== Protein content of human post-mortem lateral orbitofrontal cortex from control donors (rows 1–240 of 4805) ==

Post-mortem tissue from the lateral orbitofrontal cortex (area 13L) was taken by pathologists at a brain bank from adults who abstained from alcohol or drank socially. The orbitofrontal cortex weighs reward against risk in decision-making. Whole tissue was dissolved in urea, digested and measured with tandem mass tags.

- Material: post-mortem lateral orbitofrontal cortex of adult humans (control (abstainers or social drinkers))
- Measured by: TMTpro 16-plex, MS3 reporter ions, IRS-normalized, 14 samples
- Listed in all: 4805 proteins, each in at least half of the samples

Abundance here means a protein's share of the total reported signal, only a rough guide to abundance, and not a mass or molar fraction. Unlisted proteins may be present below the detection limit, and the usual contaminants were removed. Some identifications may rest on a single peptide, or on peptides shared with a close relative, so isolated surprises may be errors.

- SPTAN1 (Spectrin alpha chain, non-erythrocytic 1) [1.7%]
- HBA1 (Hemoglobin subunit alpha) [1.5%]
- CKB (Creatine kinase B-type) [1.3%]
- HBB (Hemoglobin subunit beta) [1.3%]
- DPYSL2 (Dihydropyrimidinase-related protein 2) [1.3%]
- SPTBN1 (Spectrin beta chain, non-erythrocytic 1) [1.3%]
- GAPDH (Glyceraldehyde-3-phosphate dehydrogenase) [1.1%]
- PLP1 (Myelin proteolipid protein) [0.96%]
- CLTC (Clathrin heavy chain 1) [0.92%]
- PGK1 (Phosphoglycerate kinase 1) [0.89%]
- ENO1 (Alpha-enolase) [0.86%]
- GNAO1 (Guanine nucleotide-binding protein G(o) subunit alpha) [0.84%]
- STXBP1 (Syntaxin-binding protein 1) [0.83%]
- GFAP (Glial fibrillary acidic protein) [0.79%]
- ATP5F1A (ATP synthase F(1) complex subunit alpha, mitochondrial) [0.76%]
- HSPA8 (Heat shock cognate 71 kDa protein) [0.76%]
- PKM (Pyruvate kinase PKM) [0.76%]
- MDH2 (Malate dehydrogenase, mitochondrial) [0.7%]
- PPIA (Peptidyl-prolyl cis-trans isomerase A) [0.69%]
- ALDOA (Fructose-bisphosphate aldolase A) [0.62%]
- ATP5F1B (ATP synthase F(1) complex subunit beta, mitochondrial) [0.6%]
- MDH1 (Malate dehydrogenase, cytoplasmic) [0.6%]
- MAP2 (Microtubule-associated protein 2) [0.58%]
- NSF (Vesicle-fusing ATPase) [0.55%]
- GLUL (Glutamine synthetase) [0.54%]
- NEFM (Neurofilament medium polypeptide) [0.53%]
- TUBA4A (Tubulin alpha-4A chain) [0.53%]
- YWHAE (14-3-3 protein epsilon) [0.52%]
- YWHAZ (14-3-3 protein zeta/delta) [0.51%]
- MBP (Myelin basic protein) [0.51%]
- CNP (2',3'-cyclic-nucleotide 3'-phosphodiesterase) [0.51%]
- TPI1 (Triosephosphate isomerase) [0.51%]
- LDHB (L-lactate dehydrogenase B chain) [0.51%]
- DYNC1H1 (Cytoplasmic dynein 1 heavy chain 1) [0.49%]
- MAP1B (Microtubule-associated protein 1B) [0.49%]
- UCHL1 (Ubiquitin carboxyl-terminal hydrolase isozyme L1) [0.49%]
- ACTB (Actin, cytoplasmic 1) [0.48%]
- ATP1A1 (Sodium/potassium-transporting ATPase subunit alpha-1) [0.46%]
- ATP1A3 (Sodium/potassium-transporting ATPase subunit alpha-3) [0.45%]
- ACO2 (Aconitate hydratase, mitochondrial) [0.44%]
- HK1 (Hexokinase-1) [0.44%]
- ALDOC (Fructose-bisphosphate aldolase C) [0.43%]
- HSPD1 (60 kDa heat shock protein, mitochondrial) [0.41%]
- CALM1 (Calmodulin-1) [0.4%]
- ENO2 (Gamma-enolase) [0.39%]
- SYN1 (Synapsin-1) [0.38%]
- GLUD1 (Glutamate dehydrogenase 1, mitochondrial) [0.38%]
- NEFL (Neurofilament light polypeptide) [0.38%]
- PEBP1 (Phosphatidylethanolamine-binding protein 1) [0.37%]
- ATP6V1A (V-type proton ATPase catalytic subunit A) [0.37%]
- PLEC (Plectin) [0.37%]
- PACSIN1 (Protein kinase C and casein kinase substrate in neurons protein 1) [0.36%]
- NCAM1 (Neural cell adhesion molecule 1) [0.36%]
- STX1B (Syntaxin-1B) [0.34%]
- ANXA6 (Annexin A6) [0.33%]
- HSP90AA1 (Heat shock protein HSP 90-alpha) [0.32%]
- PRDX2 (Peroxiredoxin-2) [0.32%]
- CNTN1 (Contactin-1) [0.32%]
- ATP1B1 (Sodium/potassium-transporting ATPase subunit beta-1) [0.31%]
- VDAC1 (Non-selective voltage-gated ion channel VDAC1) [0.31%]
- PSAP (Prosaposin) [0.31%]
- DNM1 (Dynamin-1) [0.3%]
- SYT1 (Synaptotagmin-1) [0.3%]
- SYP (Synaptophysin) [0.3%]
- YWHAG (14-3-3 protein gamma) [0.3%]
- CFL1 (Cofilin-1) [0.3%]
- GDI1 (Rab GDP dissociation inhibitor alpha) [0.29%]
- SLC1A2 (Excitatory amino acid transporter 2) [0.29%]
- STMN1 (Stathmin) [0.28%]
- CS (Citrate synthase, mitochondrial) [0.28%]
- GOT2 (Aspartate aminotransferase, mitochondrial) [0.28%]
- VSNL1 (Visinin-like protein 1) [0.27%]
- ANK2 (Ankyrin-2) [0.27%]
- GPI (Glucose-6-phosphate isomerase) [0.27%]
- ATP1A2 (Sodium/potassium-transporting ATPase subunit alpha-2) [0.26%]
- DDAH1 (N(G),N(G)-dimethylarginine dimethylaminohydrolase 1) [0.25%]
- PRDX1 (Peroxiredoxin-1) [0.25%]
- SEPTIN5 (Septin-5) [0.25%]
- NNT (NAD(P) transhydrogenase, mitochondrial) [0.24%]
- SYN2 (Synapsin-2) [0.24%]
- TUBB4A (Tubulin beta-4A chain) [0.24%]
- MAP1A (Microtubule-associated protein 1A) [0.23%]
- LDHA (L-lactate dehydrogenase A chain) [0.22%]
- CAMK2A (Calcium/calmodulin-dependent protein kinase type II subunit alpha) [0.22%]
- SNAP25 (Synaptosomal-associated protein 25) [0.22%]
- HSPA9 (Stress-70 protein, mitochondrial) [0.21%]
- BASP1 (Brain acid soluble protein 1) [0.21%]
- CKMT1A (Creatine kinase U-type, mitochondrial) [0.21%]
- SEPTIN7 (Septin-7) [0.21%]
- SOD1 (Superoxide dismutase [Cu-Zn]) [0.2%]
- ATP5PD (ATP synthase peripheral stalk subunit d, mitochondrial) [0.2%]
- IDH2 (Isocitrate dehydrogenase [NADP], mitochondrial) [0.2%]
- CRMP1 (Dihydropyrimidinase-related protein 1) [0.2%]
- OXCT1 (Succinyl-CoA:3-ketoacid coenzyme A transferase 1, mitochondrial) [0.2%]
- ATP6V0D1 (V-type proton ATPase subunit d 1) [0.19%]
- HSPA12A (Heat shock 70 kDa protein 12A) [0.19%]
- H4C1 (Histone H4) [0.19%]
- ATP6V0A1 (V-type proton ATPase 116 kDa subunit a 1) [0.19%]
- TNR (Tenascin-R) [0.19%]
- GOT1 (Aspartate aminotransferase, cytoplasmic) [0.19%]
- MAP6 (Microtubule-associated protein 6) [0.19%]
- YWHAH (14-3-3 protein eta) [0.19%]
- ATP6V1E1 (V-type proton ATPase subunit E 1) [0.18%]
- ACTA2 (Actin, aortic smooth muscle) [0.18%]
- INA (Alpha-internexin) [0.17%]
- COX5B (Cytochrome c oxidase subunit 5B, mitochondrial) [0.17%]
- STX1A (Syntaxin-1A) [0.17%]
- COX4I1 (Cytochrome c oxidase subunit 4 isoform 1, mitochondrial) [0.17%]
- HSPE1 (10 kDa heat shock protein, mitochondrial) [0.17%]
- UBA1 (Ubiquitin-like modifier-activating enzyme 1) [0.17%]
- CD47 (Leukocyte surface antigen CD47) [0.17%]
- PARK7 (Parkinson disease protein 7) [0.17%]
- CRYM (Ketimine reductase mu-crystallin) [0.17%]
- TAGLN3 (Transgelin-3) [0.17%]
- EPB41L3 (Band 4.1-like protein 3) [0.17%]
- PYGB (Glycogen phosphorylase, brain form) [0.17%]
- AMPH (Amphiphysin) [0.17%]
- HSP90AB1 (Heat shock protein HSP 90-beta) [0.16%]
- ATP2A2 (Sarcoplasmic/endoplasmic reticulum calcium ATPase 2) [0.16%]
- RTN1 (Reticulon-1) [0.16%]
- VIM (Vimentin) [0.16%]
- PRDX3 (Thioredoxin-dependent peroxide reductase, mitochondrial) [0.16%]
- TUBB2A (Tubulin beta-2A chain) [0.16%]
- ATP6V1B2 (V-type proton ATPase subunit B, brain isoform) [0.16%]
- PPP2R1A (Serine/threonine-protein phosphatase 2A 65 kDa regulatory subunit A alpha isoform) [0.15%]
- GNB1 (Guanine nucleotide-binding protein G(I)/G(S)/G(T) subunit beta-1) [0.15%]
- PRDX5 (Peroxiredoxin-5, mitochondrial) [0.15%]
- VCP (Transitional endoplasmic reticulum ATPase) [0.15%]
- SNCA (Alpha-synuclein) [0.15%]
- NAPB (Beta-soluble NSF attachment protein) [0.15%]
- UQCRC1 (Cytochrome b-c1 complex subunit 1, mitochondrial) [0.15%]
- MYO5A (Unconventional myosin-Va) [0.15%]
- GDA (Guanine deaminase) [0.15%]
- SEPTIN3 (Neuronal-specific septin-3) [0.14%]
- TMSB10 (Thymosin beta-10) [0.14%]
- MAPT (Microtubule-associated protein tau) [0.14%]
- NDUFS1 (NADH-ubiquinone oxidoreductase 75 kDa subunit, mitochondrial) [0.14%]
- AP2B1 (AP-2 complex subunit beta) [0.14%]
- OPA1 (Dynamin-like GTPase OPA1, mitochondrial) [0.14%]
- RPS27A (Ubiquitin-ribosomal protein eS31 fusion protein) [0.14%]
- ADD2 (Beta-adducin) [0.14%]
- CTSD (Cathepsin D) [0.14%]
- DLD (Dihydrolipoyl dehydrogenase, mitochondrial) [0.13%]
- FH (Fumarate hydratase, mitochondrial) [0.13%]
- ALDH6A1 (Methylmalonate-semialdehyde/malonate-semialdehyde dehydrogenase [acylating], mitochondrial) [0.13%]
- ATP6V1C1 (V-type proton ATPase subunit C 1) [0.13%]
- IMMT (MICOS complex subunit MIC60) [0.13%]
- AP2A1 (AP-2 complex subunit alpha-1) [0.13%]
- NFASC (Neurofascin) [0.13%]
- SNAP91 (Clathrin coat assembly protein AP180) [0.13%]
- FSCN1 (Fascin) [0.13%]
- ATP5F1C (ATP synthase F(1) complex subunit gamma, mitochondrial) [0.13%]
- CYCS (Cytochrome c) [0.13%]
- UQCRC2 (Cytochrome b-c1 complex subunit 2, mitochondrial) [0.13%]
- ALDH2 (Aldehyde dehydrogenase, mitochondrial) [0.12%]
- CAND1 (Cullin-associated NEDD8-dissociated protein 1) [0.12%]
- PDHB (Pyruvate dehydrogenase E1 component subunit beta, mitochondrial) [0.12%]
- H3-3A (Histone H3.3) [0.12%]
- GLS (Glutaminase kidney isoform, mitochondrial) [0.12%]
- NPEPPS (Puromycin-sensitive aminopeptidase) [0.12%]
- DSTN (Destrin) [0.12%]
- PLCB1 (1-phosphatidylinositol 4,5-bisphosphate phosphodiesterase beta-1) [0.12%]
- SIRPA (Tyrosine-protein phosphatase non-receptor type substrate 1) [0.12%]
- AP2M1 (AP-2 complex subunit mu) [0.12%]
- VDAC2 (Non-selective voltage-gated ion channel VDAC2) [0.12%]
- CLTA (Clathrin light chain A) [0.12%]
- QDPR (Dihydropteridine reductase) [0.12%]
- THY1 (Thy-1 membrane glycoprotein) [0.12%]
- SYNJ1 (Synaptojanin-1) [0.12%]
- NRCAM (Neuronal cell adhesion molecule) [0.12%]
- ACTN1 (Alpha-actinin-1) [0.11%]
- HSPA1A (Heat shock 70 kDa protein 1A) [0.11%]
- SNCG (Gamma-synuclein) [0.11%]
- PFKM (ATP-dependent 6-phosphofructokinase, muscle type) [0.11%]
- GAP43 (Neuromodulin) [0.11%]
- TKT (Transketolase) [0.11%]
- TUFM (Elongation factor Tu, mitochondrial) [0.11%]
- ATP2B1 (Plasma membrane calcium-transporting ATPase 1) [0.11%]
- GPM6A (Neuronal membrane glycoprotein M6-a) [0.11%]
- SUCLA2 (Succinate--CoA ligase [ADP-forming] subunit beta, mitochondrial) [0.11%]
- PHB1 (Prohibitin 1) [0.11%]
- CCT8 (T-complex protein 1 subunit theta) [0.11%]
- PPP3R1 (Calcineurin subunit B type 1) [0.11%]
- HSPH1 (Heat shock protein 105 kDa) [0.11%]
- CISD1 (CDGSH iron-sulfur domain-containing protein 1) [0.11%]
- LGALS1 (Galectin-1) [0.11%]
- SLC25A3 (Solute carrier family 25 member 3) [0.11%]
- TPPP (Tubulin polymerization-promoting protein) [0.1%]
- PRDX6 (Peroxiredoxin-6) [0.1%]
- IGSF8 (Immunoglobulin superfamily member 8) [0.1%]
- YWHAQ (14-3-3 protein theta) [0.1%]
- SLC25A12 (Electrogenic aspartate/glutamate antiporter SLC25A12, mitochondrial) [0.1%]
- PDHA1 (Pyruvate dehydrogenase E1 component subunit alpha, somatic form, mitochondrial) [0.1%]
- SV2A (Synaptic vesicle glycoprotein 2A) [0.1%]
- TUBB3 (Tubulin beta-3 chain) [0.1%]
- ATP2B4 (Plasma membrane calcium-transporting ATPase 4) [0.1%]
- PSD3 (PH and SEC7 domain-containing protein 3) [0.099%]
- CCT2 (T-complex protein 1 subunit beta) [0.099%]
- ATP2B2 (Plasma membrane calcium-transporting ATPase 2) [0.099%]
- RTN4 (Reticulon-4) [0.099%]
- DLG4 (Disks large homolog 4) [0.098%]
- HSPA4 (Heat shock 70 kDa protein 4) [0.098%]
- GATD3B (Putative glutamine amidotransferase-like class 1 domain-containing protein 3B, mitochondrial) [0.097%]
- DPP6 (A-type potassium channel modulatory protein DPP6) [0.097%]
- COX6C (Cytochrome c oxidase subunit 6C) [0.097%]
- SKP1 (S-phase kinase-associated protein 1) [0.096%]
- DPYSL3 (Dihydropyrimidinase-related protein 3) [0.096%]
- SCRN1 (Secernin-1) [0.096%]
- TXN (Thioredoxin) [0.096%]
- PTPRZ1 (Receptor-type tyrosine-protein phosphatase zeta) [0.095%]
- ABAT (4-aminobutyrate aminotransferase, mitochondrial) [0.095%]
- SPTBN2 (Spectrin beta chain, non-erythrocytic 2) [0.095%]
- UBE2N (Ubiquitin-conjugating enzyme E2 N) [0.095%]
- RAB3A (Ras-related protein Rab-3A) [0.095%]
- MYH10 (Myosin-10) [0.094%]
- PFKP (ATP-dependent 6-phosphofructokinase, platelet type) [0.093%]
- ALDH5A1 (Succinate-semialdehyde dehydrogenase, mitochondrial) [0.093%]
- DLAT (Dihydrolipoyllysine-residue acetyltransferase component of pyruvate dehydrogenase complex, mitochondrial) [0.092%]
- ATP5PO (ATP synthase peripheral stalk subunit OSCP, mitochondrial) [0.091%]
- AP2A2 (AP-2 complex subunit alpha-2) [0.091%]
- DPYSL5 (Dihydropyrimidinase-related protein 5) [0.091%]
- CORO1A (Coronin-1A) [0.091%]
- CAMK2B (Calcium/calmodulin-dependent protein kinase type II subunit beta) [0.09%]
- PHB2 (Prohibitin-2) [0.09%]
- STIP1 (Stress-induced-phosphoprotein 1) [0.089%]
- ATP5PF (ATP synthase peripheral stalk subunit F6, mitochondrial) [0.089%]
- BCAN (Brevican core protein) [0.089%]
- HSPA5 (Endoplasmic reticulum chaperone BiP) [0.088%]
- PEA15 (Astrocytic phosphoprotein PEA-15) [0.088%]
- L1CAM (Neural cell adhesion molecule L1) [0.087%]
- MT-CO2 (Cytochrome c oxidase subunit 2) [0.087%]
- ADD1 (Alpha-adducin) [0.087%]
- MT3 (Metallothionein-3) [0.087%]
- PCMT1 (Protein-L-isoaspartate(D-aspartate) O-methyltransferase) [0.087%]
- NDUFA4 (Cytochrome c oxidase subunit NDUFA4) [0.087%]
- PDIA3 (Protein disulfide-isomerase A3) [0.087%]
- GNG2 (Guanine nucleotide-binding protein G(I)/G(S)/G(O) subunit gamma-2) [0.086%]
- EPB41L1 (Band 4.1-like protein 1) [0.086%]
- CCT5 (T-complex protein 1 subunit epsilon) [0.086%]
- TF (Serotransferrin) [0.086%]

Neuronal proteins such as spectrins, DPYSL2, syntaxin-binding protein 1, neurofilaments and synapsin-1 rank high, alongside myelin proteins (PLP1, MBP, CNP) and the astrocyte markers GFAP and glutamine synthetase. Glycolytic and mitochondrial energy enzymes and brain-type creatine kinase are also abundant. Both haemoglobin chains are near the top because the tissue retains blood.